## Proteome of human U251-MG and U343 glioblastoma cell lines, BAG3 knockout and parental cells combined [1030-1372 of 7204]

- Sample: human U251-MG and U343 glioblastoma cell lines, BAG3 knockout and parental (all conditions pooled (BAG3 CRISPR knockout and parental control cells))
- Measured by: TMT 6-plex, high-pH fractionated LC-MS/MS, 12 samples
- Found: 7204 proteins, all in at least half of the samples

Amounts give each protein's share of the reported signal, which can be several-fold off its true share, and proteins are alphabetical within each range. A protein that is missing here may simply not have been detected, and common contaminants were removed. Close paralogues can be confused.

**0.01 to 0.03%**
- ABCB7, Iron-sulfur clusters transporter ABCB7, mitochondrial
- ABCC1, Multidrug resistance-associated protein 1
- ACAT2, Acetyl-CoA acetyltransferase, cytosolic
- ACOT9, Acyl-coenzyme A thioesterase 9, mitochondrial
- ACOX1, Peroxisomal acyl-coenzyme A oxidase 1
- ACSL4, Long-chain-fatty-acid--CoA ligase 4
- ACTG1, Actin, cytoplasmic 2
- ADNP, Activity-dependent neuroprotector homeobox protein
- ADSL, Adenylosuccinate lyase
- AFG2A, ATPase family gene 2 protein homolog A
- AGK, Acylglycerol kinase, mitochondrial
- AHCTF1, Protein ELYS
- AHCYL1, S-adenosylhomocysteine hydrolase-like protein 1
- AK1, Adenylate kinase isoenzyme 1
- AKR1B10, Aldo-keto reductase family 1 member B10
- ALCAM, CD166 antigen
- ALDH5A1, Succinate-semialdehyde dehydrogenase, mitochondrial
- ANP32E, Acidic leucine-rich nuclear phosphoprotein 32 family member E
- ANXA7, Annexin A7
- AP1M1, AP-1 complex subunit mu-1
- AP2A2, AP-2 complex subunit alpha-2
- APMAP, Adipocyte plasma membrane-associated protein
- ARFGAP3, ADP-ribosylation factor GTPase-activating protein 3
- ARHGAP29, Rho GTPase-activating protein 29
- ARPC1B, Actin-related protein 2/3 complex subunit 1B
- ATP1B1, Sodium/potassium-transporting ATPase subunit beta-1
- ATP6V1B2, V-type proton ATPase subunit B, brain isoform
- ATRX, Transcriptional regulator ATRX
- ATXN10, Ataxin-10
- BASP1, Brain acid soluble protein 1
- BCLAF1, Bcl-2-associated transcription factor 1
- BLVRB, Flavin reductase (NADPH)
- BOP1, Ribosome biogenesis protein BOP1
- CAMK2D, Calcium/calmodulin-dependent protein kinase type II subunit delta
- CAPS, Calcyphosin
- CASK, Peripheral plasma membrane protein CASK
- CAV1, Caveolin-1
- CBR1, Carbonyl reductase [NADPH] 1
- CBX3, Chromobox protein homolog 3
- CDC42BPA, Serine/threonine-protein kinase MRCK alpha
- CDK2, Cyclin-dependent kinase 2
- CDK5RAP3, CDK5 regulatory subunit-associated protein 3
- CELF1, CUGBP Elav-like family member 1
- CEP170, Centrosomal protein of 170 kDa
- CHERP, Calcium homeostasis endoplasmic reticulum protein
- CIRBP, Cold-inducible RNA-binding protein
- CLASP1, CLIP-associating protein 1
- CLPB, Mitochondrial disaggregase
- CLPX, ATP-dependent clpX-like chaperone, mitochondrial
- CLTA, Clathrin light chain A
- CMAS, N-acylneuraminate cytidylyltransferase
- CMBL, Carboxymethylenebutenolidase homolog
- CNN2, Calponin-2
- COPS2, COP9 signalosome complex subunit 2
- COPS3, COP9 signalosome complex subunit 3
- CPSF1, Cleavage and polyadenylation specificity factor subunit 1
- CPSF6, Cleavage and polyadenylation specificity factor subunit 6
- CRYZ, Quinone oxidoreductase
- CSK, Tyrosine-protein kinase CSK
- CSNK2A1/CSNK2A3, Casein kinase II subunit alpha
- CSNK2A2, Casein kinase II subunit alpha'
- CTCF, Transcriptional repressor CTCF
- CTNNBL1, Beta-catenin-like protein 1
- CUL4A, Cullin-4A
- CYCS, Cytochrome c
- CYFIP1, Cytoplasmic FMR1-interacting protein 1
- DAP3, Small ribosomal subunit protein mS29
- DCTN2, Dynactin subunit 2
- DCXR, L-xylulose reductase
- DDOST, Dolichyl-diphosphooligosaccharide--protein glycosyltransferase 48 kDa subunit
- DDX24, ATP-dependent RNA helicase DDX24
- DDX3X, ATP-dependent RNA helicase DDX3X
- DDX42, ATP-dependent RNA helicase DDX42
- DHFR, Dihydrofolate reductase
- DIMT1, Dimethyladenosine transferase
- DIS3, Exosome complex exonuclease RRP44
- DLG1, Disks large homolog 1
- DLGAP5, Disks large-associated protein 5
- DNAJC13, DnaJ homolog subfamily C member 13
- DNAJC3, DnaJ homolog subfamily C member 3
- DNM2, Dynamin-2
- DPYSL5, Dihydropyrimidinase-related protein 5
- DRG1, Developmentally-regulated GTP-binding protein 1
- DYNC1LI1, Cytoplasmic dynein 1 light intermediate chain 1
- DYNC1LI2, Cytoplasmic dynein 1 light intermediate chain 2
- EBNA1BP2, Probable rRNA-processing protein EBP2
- EDF1, Endothelial differentiation-related factor 1
- EEF1E1, Eukaryotic translation elongation factor 1 epsilon-1
- EHD1, EH domain-containing protein 1
- EIF2B1, Translation initiation factor eIF2B subunit alpha
- EIF3G, Eukaryotic translation initiation factor 3 subunit G
- EIF3H, Eukaryotic translation initiation factor 3 subunit H
- EIF3J, Eukaryotic translation initiation factor 3 subunit J
- EIF4E, Eukaryotic translation initiation factor 4E
- EIF4G3, Eukaryotic translation initiation factor 4 gamma 3
- ELAC2, Zinc phosphodiesterase ELAC protein 2
- ELP1, Elongator complex protein 1
- EMC1, ER membrane protein complex subunit 1
- EML1, Echinoderm microtubule-associated protein-like 1
- ENO2, Gamma-enolase
- EPHA2, Ephrin type-A receptor 2
- EPS15L1, Epidermal growth factor receptor substrate 15-like 1
- ERAP1, Endoplasmic reticulum aminopeptidase 1
- ERC1, ELKS/Rab6-interacting/CAST family member 1
- ERH, Enhancer of rudimentary homolog
- ERLIN2, Erlin-2
- ESYT2, Extended synaptotagmin-2
- ETFA, Electron transfer flavoprotein subunit alpha, mitochondrial
- EXOC1, Exocyst complex component 1
- EXOC4, Exocyst complex component 4
- FAM114A1, Protein NOXP20
- FARSA, Phenylalanine--tRNA ligase alpha subunit
- FERMT2, Fermitin family homolog 2
- FKBP10, Peptidyl-prolyl cis-trans isomerase FKBP10
- FKBP8, Peptidyl-prolyl cis-trans isomerase FKBP8
- FMR1, Fragile X messenger ribonucleoprotein 1
- FRYL, Protein furry homolog-like
- GAK, Cyclin-G-associated kinase
- GATD3, Glutamine amidotransferase-like class 1 domain-containing protein 3, mitochondrial
- GCLM, Glutamate--cysteine ligase regulatory subunit
- GGH, Gamma-glutamyl hydrolase
- GPT2, Alanine aminotransferase 2
- GSPT1, Eukaryotic peptide chain release factor GTP-binding subunit ERF3A
- GSS, Glutathione synthetase
- GYS1, Glycogen [starch] synthase, muscle
- H1-2, Histone H1.2
- HBS1L, HBS1-like protein
- HDAC2, Histone deacetylase 2
- HELLS, Lymphoid-specific helicase
- HIP1, Huntingtin-interacting protein 1
- HMGB3, High mobility group protein B3
- HMOX2, Heme oxygenase 2
- HNRNPH3, Heterogeneous nuclear ribonucleoprotein H3
- HOOK3, Protein Hook homolog 3
- HPRT1, Hypoxanthine-guanine phosphoribosyltransferase
- HSD17B12, Very-long-chain 3-oxoacyl-CoA reductase
- HSPA13, Heat shock 70 kDa protein 13
- HTT, Huntingtin
- IDH3B, Isocitrate dehydrogenase [NAD] subunit beta, mitochondrial
- IPO4, Importin-4
- ISOC1, Isochorismatase domain-containing protein 1
- ITGB1, Integrin beta-1
- ITSN1, Intersectin-1
- KDM1A, Lysine-specific histone demethylase 1A
- KDM3B, Lysine-specific demethylase 3B
- KLC1, Kinesin light chain 1
- KNTC1, Kinetochore-associated protein 1
- KRI1, Protein KRI1 homolog
- LARS2, Leucine--tRNA ligase, mitochondrial
- LIMCH1, LIM and calponin homology domains-containing protein 1
- LMAN2, Vesicular integral-membrane protein VIP36
- LRBA, Lipopolysaccharide-responsive and beige-like anchor protein
- LRRC8D, Volume-regulated anion channel subunit LRRC8D
- MAP1S, Microtubule-associated protein 1S
- MAP2K1, Dual specificity mitogen-activated protein kinase kinase 1
- MDC1, Mediator of DNA damage checkpoint protein 1
- ME2, NAD-dependent malic enzyme, mitochondrial
- MIA3, Transport and Golgi organization protein 1 homolog
- MLH1, DNA mismatch repair protein Mlh1
- MMS19, MMS19 nucleotide excision repair protein homolog
- MPRIP, Myosin phosphatase Rho-interacting protein
- MRPS31, Small ribosomal subunit protein mS31
- MRPS9, Small ribosomal subunit protein uS9m
- MRTO4, mRNA turnover protein 4 homolog
- MTOR, Serine/threonine-protein kinase mTOR
- NAE1, NEDD8-activating enzyme E1 regulatory subunit
- NAP1L4, Nucleosome assembly protein 1-like 4
- NAXE, NAD(P)H-hydrate epimerase
- NBAS, NBAS subunit of NRZ tethering complex
- NCAPH, Condensin complex subunit 2
- NDC80, Kinetochore protein NDC80 homolog
- NDRG1, Protein NDRG1
- NDUFS2, NADH dehydrogenase [ubiquinone] iron-sulfur protein 2, mitochondrial
- NDUFV1, NADH dehydrogenase [ubiquinone] flavoprotein 1, mitochondrial
- NDUFV2, NADH dehydrogenase [ubiquinone] flavoprotein 2, mitochondrial
- NHERF1, Na(+)/H(+) exchange regulatory cofactor NHE-RF1
- NIPBL, Nipped-B-like protein
- NIT2, Omega-amidase NIT2
- NKRF, NF-kappa-B-repressing factor
- NMT1, Glycylpeptide N-tetradecanoyltransferase 1
- NOC2L, Nucleolar complex protein 2 homolog
- NSD2, Histone-lysine N-methyltransferase NSD2
- NSDHL, Sterol-4-alpha-carboxylate 3-dehydrogenase, decarboxylating
- NSFL1C, NSFL1 cofactor p47
- NT5DC3, 5'-nucleotidase domain-containing protein 3
- NUCB2, Nucleobindin-2
- NUF2, Kinetochore protein Nuf2
- NUP160, Nuclear pore complex protein Nup160
- NUP188, Nucleoporin NUP188
- NUP54, Nucleoporin p54
- NUP62, Nuclear pore glycoprotein p62
- NUP88, Nuclear pore complex protein Nup88
- OTUB1, Ubiquitin thioesterase OTUB1
- P3H1, Prolyl 3-hydroxylase 1
- PATL1, Protein PAT1 homolog 1
- PCBP1, Poly(rC)-binding protein 1
- PCID2, PCI domain-containing protein 2
- PCK2, Phosphoenolpyruvate carboxykinase [GTP], mitochondrial
- PCYOX1, Prenylcysteine oxidase 1
- PDLIM7, PDZ and LIM domain protein 7
- PDP1, [Pyruvate dehydrogenase [acetyl-transferring]]-phosphatase 1, mitochondrial
- PEPD, Xaa-Pro dipeptidase
- PES1, Pescadillo homolog
- PFDN5, Prefoldin subunit 5
- PGAM5, Serine/threonine-protein phosphatase PGAM5, mitochondrial
- PGLS, 6-phosphogluconolactonase
- PIN1, Peptidyl-prolyl cis-trans isomerase NIMA-interacting 1
- PIPOX, Peroxisomal sarcosine oxidase
- PLCB3, 1-phosphatidylinositol 4,5-bisphosphate phosphodiesterase beta-3
- PLCG1, 1-phosphatidylinositol 4,5-bisphosphate phosphodiesterase gamma-1
- PLEKHA7, Pleckstrin homology domain-containing family A member 7
- POLDIP2, Polymerase delta-interacting protein 2
- PPFIA1, Liprin-alpha-1
- PPID, Peptidyl-prolyl cis-trans isomerase D
- PPIF, Peptidyl-prolyl cis-trans isomerase F, mitochondrial
- PPME1, Protein phosphatase methylesterase 1
- PPT1, Palmitoyl-protein thioesterase 1
- PRC1, Protein regulator of cytokinesis 1
- PRMT5, Protein arginine N-methyltransferase 5
- PRPF31, U4/U6 small nuclear ribonucleoprotein Prp31
- PRPF4, U4/U6 small nuclear ribonucleoprotein Prp4
- PSMA2, Proteasome subunit alpha type-2
- PSMA5, Proteasome subunit alpha type-5
- PSMB1, Proteasome subunit beta type-1
- PSMB4, Proteasome subunit beta type-4
- PSMB7, Proteasome subunit beta type-7
- PSMD10, 26S proteasome non-ATPase regulatory subunit 10
- PSMD7, 26S proteasome non-ATPase regulatory subunit 7
- PSMD8, 26S proteasome non-ATPase regulatory subunit 8
- PTGFRN, Prostaglandin F2 receptor negative regulator
- PTK7, Inactive tyrosine-protein kinase 7
- PTMA, Prothymosin alpha
- PTPA, Serine/threonine-protein phosphatase 2A activator
- PTPN1, Tyrosine-protein phosphatase non-receptor type 1
- PXN, Paxillin
- PYCR1, Pyrroline-5-carboxylate reductase 1, mitochondrial
- PYCR2, Pyrroline-5-carboxylate reductase 2
- QKI, KH domain-containing RNA-binding protein QKI
- RAB10, Ras-related protein Rab-10
- RAB1A, Ras-related protein Rab-1A
- RAB1B, Ras-related protein Rab-1B
- RABEP1, Rab GTPase-binding effector protein 1
- RABGAP1, Rab GTPase-activating protein 1
- RAC1/RAC3/RAC2, Ras-related C3 botulinum toxin substrate 1
- RAD23B, UV excision repair protein RAD23 homolog B
- RAPH1, Ras-associated and pleckstrin homology domains-containing protein 1
- RBM14, RNA-binding protein 14
- RBM25, RNA-binding protein 25
- RBM26, RNA-binding protein 26
- RBM27, RNA-binding protein 27
- RBM3, RNA-binding protein 3
- RCC1, Regulator of chromosome condensation
- RCN2, Reticulocalbin-2
- REEP5, Receptor expression-enhancing protein 5
- RFC1, Replication factor C subunit 1
- RFC2, Replication factor C subunit 2
- RFC3, Replication factor C subunit 3
- RNMT, mRNA cap guanine-N(7) methyltransferase
- RPL32, Large ribosomal subunit protein eL32
- RPS20, Small ribosomal subunit protein uS10
- RPS28, Small ribosomal subunit protein eS28
- RSU1, Ras suppressor protein 1
- RUFY1, RUN and FYVE domain-containing protein 1
- S100A11, Protein S100-A11
- SAP18, Histone deacetylase complex subunit SAP18
- SCARB2, Lysosome membrane protein 2
- SCCPDH, Saccharopine dehydrogenase-like oxidoreductase
- SCP2, Sterol carrier protein 2
- SCRIB, Protein scribble homolog
- SDHB, Succinate dehydrogenase [ubiquinone] iron-sulfur subunit, mitochondrial
- SEC22B, Vesicle-trafficking protein SEC22b
- SEC23A, Protein transport protein Sec23A
- SEC23B, Protein transport protein Sec23B
- SEC23IP, SEC23-interacting protein
- SEC24C, Protein transport protein Sec24C
- SEC63, Translocation protein SEC63 homolog
- SF1, Splicing factor 1
- SF3A3, Splicing factor 3A subunit 3
- SFXN1, Sideroflexin-1
- SGTA, Small glutamine-rich tetratricopeptide repeat-containing protein alpha
- SHTN1, Shootin-1
- SIPA1L3, Signal-induced proliferation-associated 1-like protein 3
- SMARCC1, SWI/SNF complex subunit SMARCC1
- SNRNP40, U5 small nuclear ribonucleoprotein 40 kDa protein
- SNRPA, U1 small nuclear ribonucleoprotein A
- SNW1, SNW domain-containing protein 1
- SNX2, Sorting nexin-2
- SOD2, Superoxide dismutase [Mn], mitochondrial
- SPECC1, Cytospin-B
- SRI, Sorcin
- SRP14, Signal recognition particle 14 kDa protein
- SRSF3, Serine/arginine-rich splicing factor 3
- SRSF6, Serine/arginine-rich splicing factor 6
- SSBP1, Single-stranded DNA-binding protein, mitochondrial
- STRBP, Spermatid perinuclear RNA-binding protein
- STT3B, Dolichyl-diphosphooligosaccharide--protein glycosyltransferase subunit STT3B
- STUB1, E3 ubiquitin-protein ligase CHIP
- STXBP3, Syntaxin-binding protein 3
- SUB1, Activated RNA polymerase II transcriptional coactivator p15
- SUGP2, SURP and G-patch domain-containing protein 2
- SUGT1, Protein SGT1 homolog
- SUN1, SUN domain-containing protein 1
- SUPT5H, Transcription elongation factor SPT5
- TAF15, TATA-binding protein-associated factor 2N
- TARS2, Threonine--tRNA ligase, mitochondrial
- TBC1D15, TBC1 domain family member 15
- TBCE, Tubulin-specific chaperone E
- TBL1XR1, F-box-like/WD repeat-containing protein TBL1XR1
- TBL3, Transducin beta-like protein 3
- TFAM, Transcription factor A, mitochondrial
- TIMM44, Mitochondrial import inner membrane translocase subunit TIM44
- TIPRL, TIP41-like protein
- TJP2, Tight junction protein 2
- TNKS1BP1, 182 kDa tankyrase-1-binding protein
- TNS3, Tensin-3
- TOMM40, Mitochondrial import receptor subunit TOM40 homolog
- TPD52L2, Tumor protein D54
- TPM3, Tropomyosin alpha-3 chain
- TRA2B, Transformer-2 protein homolog beta
- TRMT10C, tRNA methyltransferase 10 homolog C
- TRRAP, Transformation/transcription domain-associated protein
- TSFM, Elongation factor Ts, mitochondrial
- TSG101, Tumor susceptibility gene 101 protein
- TSNAX, Translin-associated protein X
- TSR1, Pre-rRNA-processing protein TSR1 homolog
- TTF2, Transcription termination factor 2
- UBE2H, Ubiquitin-conjugating enzyme E2 H
- UBE2L3, Ubiquitin-conjugating enzyme E2 L3
- UBE2N/UBE2NL, Ubiquitin-conjugating enzyme E2 N
- UFL1, E3 UFM1-protein ligase 1
- UQCRFS1/UQCRFS1P1, Cytochrome b-c1 complex subunit Rieske, mitochondrial
- UTP20, Small subunit processome component 20 homolog
- VPS45, Vacuolar protein sorting-associated protein 45
- WBP11, WW domain-binding protein 11
- WDHD1, WD repeat and HMG-box DNA-binding protein 1
- WDR12, Ribosome biogenesis protein WDR12
- WDR3, WD repeat-containing protein 3
- XPOT, Exportin-T
- XRCC1, DNA repair protein XRCC1
- XRN1, 5'-3' exoribonuclease 1
- YBX1, Y-box-binding protein 1
- YLPM1, YLP motif-containing protein 1
- ZC3H18, Zinc finger CCCH domain-containing protein 18